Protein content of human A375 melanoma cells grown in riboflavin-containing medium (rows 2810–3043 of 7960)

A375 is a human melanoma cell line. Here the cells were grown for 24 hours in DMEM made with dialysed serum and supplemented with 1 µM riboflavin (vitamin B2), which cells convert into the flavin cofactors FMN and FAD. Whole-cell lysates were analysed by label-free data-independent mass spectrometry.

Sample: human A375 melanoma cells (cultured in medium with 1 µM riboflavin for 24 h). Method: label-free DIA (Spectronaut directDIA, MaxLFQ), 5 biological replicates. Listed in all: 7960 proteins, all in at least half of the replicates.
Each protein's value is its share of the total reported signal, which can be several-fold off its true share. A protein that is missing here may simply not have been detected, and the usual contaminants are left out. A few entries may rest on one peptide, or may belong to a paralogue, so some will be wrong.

Rank	Symbol	Accession	Description	Amount (ppm)
2810	NDUFA5	Q16718	NADH dehydrogenase [ubiquinone] 1 alpha subcomplex subunit 5	37
2811	OSGEP	Q9NPF4	tRNA N6-adenosine threonylcarbamoyltransferase	37
2812	NDUFAF7	Q7L592	Protein arginine methyltransferase NDUFAF7, mitochondrial	37
2813	RAD23A	P54725	UV excision repair protein RAD23 homolog A	37
2814	SCML2	Q9UQR0	Sex comb on midleg-like protein 2	37
2815	ZC3H13	Q5T200	Zinc finger CCCH domain-containing protein 13	37
2816	MTMR6	Q9Y217	Phosphatidylinositol-3,5-bisphosphate 3-phosphatase MTMR6	37
2817	SEPTIN8	Q92599	Septin-8	37
2818	NSMCE4A	Q9NXX6	Non-structural maintenance of chromosomes element 4 homolog A	37
2819	NR2C2AP	Q86WQ0	Nuclear receptor 2C2-associated protein	37
2820	SNUPN	O95149	Snurportin-1	37
2821	DNAJC13	O75165	DnaJ homolog subfamily C member 13	37
2822	C19orf47	Q8N9M1	Uncharacterized protein C19orf47	37
2823	MSI2	Q96DH6	RNA-binding protein Musashi homolog 2	37
2824	PPP1R9B	Q96SB3	Neurabin-2	37
2825	PIAS4	Q8N2W9	E3 SUMO-protein ligase PIAS4	37
2826	TMSB4X	P62328	Thymosin beta-4	37
2827	OTUD4	Q01804	OTU domain-containing protein 4	37
2828	URM1	Q9BTM9	Ubiquitin-related modifier 1	37
2829	P3H3	Q8IVL6	Prolyl 3-hydroxylase 3	36
2830	MORC2	Q9Y6X9	ATPase MORC2	36
2831	CTDSPL2	Q05D32	CTD small phosphatase-like protein 2	36
2832	RBBP9	O75884	Serine hydrolase RBBP9	36
2833	PUM2	Q8TB72	Pumilio homolog 2	36
2834	PKN2	Q16513	Serine/threonine-protein kinase N2	36
2835	CBX8	Q9HC52	Chromobox protein homolog 8	36
2836	DDX20	Q9UHI6	Probable ATP-dependent RNA helicase DDX20	36
2837	PIGU	Q9H490	GPI-anchor transamidase component PIGU	36
2838	ASF1B	Q9NVP2	Histone chaperone ASF1B	36
2839	HSPA2	P54652	Heat shock-related 70 kDa protein 2	36
2840	USP8	P40818	Ubiquitin carboxyl-terminal hydrolase 8	36
2841	CORO1A	P31146	Coronin-1A	36
2842	RRS1	Q15050	Ribosome biogenesis regulatory protein homolog	36
2843	PHLDB2	Q86SQ0	Pleckstrin homology-like domain family B member 2	36
2844	LGALS3BP	Q08380	Galectin-3-binding protein	36
2845	CHMP1A	Q9HD42	Charged multivesicular body protein 1a	36
2846	ETV3	P41162	ETS translocation variant 3	36
2847	GOSR1	O95249	Golgi SNAP receptor complex member 1	36
2848	DYNLL2	Q96FJ2	Dynein light chain 2, cytoplasmic	36
2849	MRPL4	Q9BYD3	Large ribosomal subunit protein uL4m	36
2850	PCM1	Q15154	Pericentriolar material 1 protein	36
2851	POLR3G	O15318	DNA-directed RNA polymerase III subunit RPC7	36
2852	PDHX	O00330	Pyruvate dehydrogenase protein X component, mitochondrial	36
2853	CPPED1	Q9BRF8	Serine/threonine-protein phosphatase CPPED1	36
2854	GNA11	P29992	Guanine nucleotide-binding protein subunit alpha-11	36
2855	SUZ12	Q15022	Polycomb protein SUZ12	36
2856	CPT2	P23786	Carnitine O-palmitoyltransferase 2, mitochondrial	36
2857	RPIA	P49247	Ribose-5-phosphate isomerase	36
2858	ELOVL5	Q9NYP7	Very long chain fatty acid elongase 5	36
2859	ATF7IP	Q6VMQ6	Activating transcription factor 7-interacting protein 1	36
2860	C17orf75	Q9HAS0	Protein Njmu-R1	36
2861	INTS13	Q9NVM9	Integrator complex subunit 13	36
2862	TCAF1	Q9Y4C2	TRPM8 channel-associated factor 1	36
2863	GABARAPL2	P60520	Gamma-aminobutyric acid receptor-associated protein-like 2	36
2864	URB2	Q14146	Unhealthy ribosome biogenesis protein 2 homolog	36
2865	FTSJ1	Q9UET6	tRNA (cytidine(32)/guanosine(34)-2'-O)-methyltransferase	36
2866	UTP4	Q969X6	U3 small nucleolar RNA-associated protein 4 homolog	36
2867	EPM2A	B3EWF7	Laforin, isoform 9	36
2868	CNOT9	Q92600	CCR4-NOT transcription complex subunit 9	36
2869	EXOC5	O00471	Exocyst complex component 5	36
2870	GPATCH4	Q5T3I0	G patch domain-containing protein 4	36
2871	ASF1A	Q9Y294	Histone chaperone ASF1A	36
2872	SLC20A1	Q8WUM9	Sodium-dependent phosphate transporter 1	36
2873	BANF1	O75531	Barrier-to-autointegration factor	36
2874	HTRA2	O43464	Serine protease HTRA2, mitochondrial	35
2875	FASTKD5	Q7L8L6	FAST kinase domain-containing protein 5, mitochondrial	35
2876	KDM1A	O60341	Lysine-specific histone demethylase 1A	35
2877	SOAT1	P35610	Sterol O-acyltransferase 1	35
2878	BAZ1A	Q9NRL2	Bromodomain adjacent to zinc finger domain protein 1A	35
2879	SWAP70	Q9UH65	Switch-associated protein 70	35
2880	KIAA1217	Q5T5P2	Sickle tail protein homolog	35
2881	PUS3	Q9BZE2	tRNA pseudouridine(38/39) synthase	35
2882	TSPAN3	O60637	Tetraspanin-3	35
2883	UBAP2	Q5T6F2	Ubiquitin-associated protein 2	35
2884	GRIPAP1	Q4V328	GRIP1-associated protein 1	35
2885	CHD1L	Q86WJ1	Chromodomain-helicase-DNA-binding protein 1-like	35
2886	AGAP3	Q96P47	Arf-GAP with GTPase, ANK repeat and PH domain-containing protein 3	35
2887	ALDOC	P09972	Fructose-bisphosphate aldolase C	35
2888	VKORC1	Q9BQB6	Vitamin K epoxide reductase complex subunit 1	35
2889	TIMELESS	Q9UNS1	Protein timeless homolog	35
2890	NDUFAF4	Q9P032	NADH dehydrogenase [ubiquinone] 1 alpha subcomplex assembly factor 4	35
2891	SAAL1	Q96ER3	Protein SAAL1	35
2892	TP53RK	Q96S44	EKC/KEOPS complex subunit TP53RK	35
2893	SCAF8	Q9UPN6	SR-related and CTD-associated factor 8	35
2894	PPP1R14B	Q96C90	Protein phosphatase 1 regulatory subunit 14B	35
2895	POLE3	Q9NRF9	DNA polymerase epsilon subunit 3	35
2896	PAPOLA	P51003	Poly(A) polymerase alpha	35
2897	NLN	Q9BYT8	Neurolysin, mitochondrial	35
2898	FSD1	Q9BTV5	Fibronectin type III and SPRY domain-containing protein 1	35
2899	IRGQ	Q8WZA9	Immunity-related GTPase family Q protein	35
2900	SCAF4	O95104	SR-related and CTD-associated factor 4	35
2901	MACROD1	Q9BQ69	ADP-ribose glycohydrolase MACROD1	35
2902	METAP1	P53582	Methionine aminopeptidase 1	35
2903	NR2F6	P10588	Nuclear receptor subfamily 2 group F member 6	35
2904	ZGPAT	Q8N5A5	Zinc finger CCCH-type with G patch domain-containing protein	35
2905	BRAT1	Q6PJG6	Integrator complex assembly factor BRAT1	35
2906	UBASH3B	Q8TF42	Ubiquitin-associated and SH3 domain-containing protein B	35
2907	ABI2	Q9NYB9	Abl interactor 2	35
2908	DDX55	Q8NHQ9	ATP-dependent RNA helicase DDX55	35
2909	P4HA2	O15460	Prolyl 4-hydroxylase subunit alpha-2	35
2910	PLIN2	Q99541	Perilipin-2	35
2911	CYB5B	O43169	Cytochrome b5 type B	35
2912	ERCC6L	Q2NKX8	DNA excision repair protein ERCC-6-like	35
2913	MID1	O15344	E3 ubiquitin-protein ligase Midline-1	35
2914	MNAT1	P51948	CDK-activating kinase assembly factor MAT1	35
2915	TPRKB	Q9Y3C4	EKC/KEOPS complex subunit TPRKB	35
2916	HMG20A	Q9NP66	High mobility group protein 20A	35
2917	LSM7	Q9UK45	U6 snRNA-associated Sm-like protein LSm7	35
2918	HSPA13	P48723	Heat shock 70 kDa protein 13	35
2919	ACYP1	P07311	Acylphosphatase-1	35
2920	MRPS15	P82914	Small ribosomal subunit protein uS15m	35
2921	TMEM11	P17152	Transmembrane protein 11, mitochondrial	35
2922	GOLPH3	Q9H4A6	Golgi phosphoprotein 3	34
2923	ERCC1	P07992	DNA excision repair protein ERCC-1	34
2924	GOLGB1	Q14789	Golgin subfamily B member 1	34
2925	KDM2B	Q8NHM5	Lysine-specific demethylase 2B	34
2926	PPT1	P50897	Palmitoyl-protein thioesterase 1	34
2927	C1orf122	Q6ZSJ8	Uncharacterized protein C1orf122	34
2928	DUSP23	Q9BVJ7	Dual specificity protein phosphatase 23	34
2929	LTN1	O94822	E3 ubiquitin-protein ligase listerin	34
2930	SCD	O00767	Stearoyl-CoA desaturase	34
2931	SUN2	Q9UH99	SUN domain-containing protein 2	34
2932	MEAK7	Q6P9B6	MTOR-associated protein MEAK7	34
2933	THEM4	Q5T1C6	Acyl-coenzyme A thioesterase THEM4	34
2934	ZFPL1	O95159	Zinc finger protein-like 1	34
2935	NUDT16L1	Q9BRJ7	Tudor-interacting repair regulator protein	34
2936	C11orf98	E9PRG8	Uncharacterized protein C11orf98	34
2937	MMUT	P22033	Methylmalonyl-CoA mutase, mitochondrial	34
2938	ERI1	Q8IV48	3'-5' exoribonuclease 1	34
2939	CD55	P08174	Complement decay-accelerating factor	34
2940	MDC1	Q14676	Mediator of DNA damage checkpoint protein 1	34
2941	WDR74	Q6RFH5	WD repeat-containing protein 74	34
2942	ENO2	P09104	Gamma-enolase	34
2943	GSTK1	Q9Y2Q3	Glutathione S-transferase kappa 1	34
2944	ITCH	Q96J02	E3 ubiquitin-protein ligase Itchy homolog	34
2945	NKIRAS1	Q9NYS0	NF-kappa-B inhibitor-interacting Ras-like protein 1	34
2946	TAB1	Q15750	TGF-beta-activated kinase 1 and MAP3K7-binding protein 1	34
2947	NDUFAF5	Q5TEU4	Arginine-hydroxylase NDUFAF5, mitochondrial	34
2948	ISG20	Q96AZ6	Interferon-stimulated gene 20 kDa protein	34
2949	TUSC2	O75896	Tumor suppressor candidate 2	34
2950	SAP18	O00422	Histone deacetylase complex subunit SAP18	34
2951	GRK2	P25098	Beta-adrenergic receptor kinase 1	34
2952	AFAP1	Q8N556	Actin filament-associated protein 1	34
2953	SCARB1	Q8WTV0	Scavenger receptor class B member 1	34
2954	TRIOBP	Q9H2D6	TRIO and F-actin-binding protein	34
2955	UBFD1	O14562	Ubiquitin domain-containing protein UBFD1	34
2956	TFCP2	Q12800	Alpha-globin transcription factor CP2	34
2957	TTI1	O43156	TELO2-interacting protein 1 homolog	34
2958	NFYC	Q13952	Nuclear transcription factor Y subunit gamma	34
2959	NT5DC1	Q5TFE4	5'-nucleotidase domain-containing protein 1	33
2960	CDT1	Q9H211	DNA replication factor Cdt1	33
2961	TRIP4	Q15650	Activating signal cointegrator 1	33
2962	LLGL1	Q15334	Lethal(2) giant larvae protein homolog 1	33
2963	UTP11	Q9Y3A2	Probable U3 small nucleolar RNA-associated protein 11	33
2964	MAN2A1	Q16706	Alpha-mannosidase 2	33
2965	DDX19A	Q9NUU7	ATP-dependent RNA helicase DDX19A	33
2966	LIG4	P49917	DNA ligase 4	33
2967	WRNIP1	Q96S55	ATPase WRNIP1	33
2968	SELENOH	Q8IZQ5	Selenoprotein H	33
2969	MOCOS	Q96EN8	Molybdenum cofactor sulfurase	33
2970	INTS1	Q8N201	Integrator complex subunit 1	33
2971	LATS1	O95835	Serine/threonine-protein kinase LATS1	33
2972	TTC9C	Q8N5M4	Tetratricopeptide repeat protein 9C	33
2973	PRRC1	Q96M27	Protein PRRC1	33
2974	RASSF8	Q8NHQ8	Ras association domain-containing protein 8	33
2975	HNRNPH2	P55795	Heterogeneous nuclear ribonucleoprotein H2	33
2976	NECAP1	Q8NC96	Adaptin ear-binding coat-associated protein 1	33
2977	COMMD2	Q86X83	COMM domain-containing protein 2	33
2978	UPP1	Q16831	Uridine phosphorylase 1	33
2979	HPDL	Q96IR7	4-hydroxyphenylpyruvate dioxygenase-like protein	33
2980	SETD3	Q86TU7	Actin-histidine N-methyltransferase	33
2981	TMEM131	Q92545	Transmembrane protein 131	33
2982	UBE2H	P62256	Ubiquitin-conjugating enzyme E2 H	33
2983	IRF2BPL	Q9H1B7	Probable E3 ubiquitin-protein ligase IRF2BPL	33
2984	SLC1A4	P43007	Neutral amino acid transporter A	33
2985	MPHOSPH10	O00566	U3 small nucleolar ribonucleoprotein protein MPP10	33
2986	CYBC1	Q9BQA9	Cytochrome b-245 chaperone 1	33
2987	SNF8	Q96H20	Vacuolar-sorting protein SNF8	33
2988	PDCD2L	Q9BRP1	Programmed cell death protein 2-like	33
2989	MDN1	Q9NU22	Midasin	33
2990	BCAT2	O15382	Branched-chain-amino-acid aminotransferase, mitochondrial	33
2991	ARHGAP12	Q8IWW6	Rho GTPase-activating protein 12	33
2992	CD2BP2	O95400	CD2 antigen cytoplasmic tail-binding protein 2	33
2993	UTP15	Q8TED0	U3 small nucleolar RNA-associated protein 15 homolog	33
2994	MIA	Q16674	Melanoma-derived growth regulatory protein	33
2995	FKBP5	Q13451	Peptidyl-prolyl cis-trans isomerase FKBP5	33
2996	AKAP1	Q92667	A-kinase anchor protein 1, mitochondrial	33
2997	ARHGEF7	Q14155	Rho guanine nucleotide exchange factor 7	33
2998	STX7	O15400	Syntaxin-7	33
2999	IKBIP	Q70UQ0	Inhibitor of nuclear factor kappa-B kinase-interacting protein	33
3000	UFL1	O94874	E3 UFM1-protein ligase 1	33
3001	GATD1	Q8NB37	Glutamine amidotransferase-like class 1 domain-containing protein 1	33
3002	NOM1	Q5C9Z4	Nucleolar MIF4G domain-containing protein 1	33
3003	NDUFB7	P17568	NADH dehydrogenase [ubiquinone] 1 beta subcomplex subunit 7	33
3004	CALCOCO2	Q13137	Calcium-binding and coiled-coil domain-containing protein 2	33
3005	PYCR3	Q53H96	Pyrroline-5-carboxylate reductase 3	33
3006	PPP6R1	Q9UPN7	Serine/threonine-protein phosphatase 6 regulatory subunit 1	33
3007	DDX10	Q13206	Probable ATP-dependent RNA helicase DDX10	33
3008	SLC25A20	O43772	Mitochondrial carnitine/acylcarnitine carrier protein	32
3009	ZFP91	Q96JP5	E3 ubiquitin-protein ligase ZFP91	32
3010	LSS	P48449	Lanosterol synthase	32
3011	RBM34	P42696	RNA-binding protein 34	32
3012	POLG2	Q9UHN1	DNA polymerase subunit gamma-2	32
3013	UXT	Q9UBK9	Protein UXT	32
3014	RPRD1A	Q96P16	Regulation of nuclear pre-mRNA domain-containing protein 1A	32
3015	SLC4A2	P04920	Anion exchange protein 2	32
3016	SLU7	O95391	Pre-mRNA-splicing factor SLU7	32
3017	CHEK1	O14757	Serine/threonine-protein kinase Chk1	32
3018	TGS1	Q96RS0	Trimethylguanosine synthase	32
3019	RETSAT	Q6NUM9	All-trans-retinol 13,14-reductase	32
3020	SBNO1	A3KN83	Protein strawberry notch homolog 1	32
3021	BOD1L1	Q8NFC6	Biorientation of chromosomes in cell division protein 1-like 1	32
3022	MED16	Q9Y2X0	Mediator of RNA polymerase II transcription subunit 16	32
3023	OPA3	Q9H6K4	Optic atrophy 3 protein	32
3024	RPAP1	Q9BWH6	RNA polymerase II-associated protein 1	32
3025	PPIE	Q9UNP9	Peptidyl-prolyl cis-trans isomerase E	32
3026	MSH3	P20585	DNA mismatch repair protein Msh3	32
3027	HKDC1	Q2TB90	Hexokinase HKDC1	32
3028	SMPD4	Q9NXE4	Sphingomyelin phosphodiesterase 4	32
3029	TUSC3	Q13454	Dolichyl-diphosphooligosaccharide--protein glycosyltransferase subunit TUSC3	32
3030	CASK	O14936	Peripheral plasma membrane protein CASK	32
3031	RNF114	Q9Y508	E3 ubiquitin-protein ligase RNF114	32
3032	TMTC3	Q6ZXV5	Protein O-mannosyl-transferase TMTC3	32
3033	DLGAP5	Q15398	Disks large-associated protein 5	32
3034	CNTRL	Q7Z7A1	Centriolin	32
3035	AAR2	Q9Y312	Protein AAR2 homolog	32
3036	SLC5A3	P53794	Sodium/myo-inositol cotransporter	32
3037	CHLSN	Q9BRJ6	Protein cholesin	32
3038	B3GAT3	O94766	Galactosylgalactosylxylosylprotein 3-beta-glucuronosyltransferase 3	32
3039	XRN1	Q8IZH2	5'-3' exoribonuclease 1	32
3040	CLPP	Q16740	ATP-dependent Clp protease proteolytic subunit, mitochondrial	32
3041	TCP11L1	Q9NUJ3	T-complex protein 11-like protein 1	32
3042	PAK1IP1	Q9NWT1	p21-activated protein kinase-interacting protein 1	32
3043	CUL2	Q13617	Cullin-2	32